GSTF7, Glutathione transferase in Glycine max

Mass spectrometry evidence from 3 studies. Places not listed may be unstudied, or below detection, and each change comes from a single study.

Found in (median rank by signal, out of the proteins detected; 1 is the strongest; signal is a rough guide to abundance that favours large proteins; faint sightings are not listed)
seed  rank 1100 of 3500 (1 study)
alternative protein food  rank 1400 of 4300 (1 study)
root  rank 3600 of 5500 (1 study)

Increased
flooding (2 days) vs non-flooded, in wild type, in roots including hypocotyl of 4-day-old soybean seedlings, cultivar Enrei: 1.7× (n=3)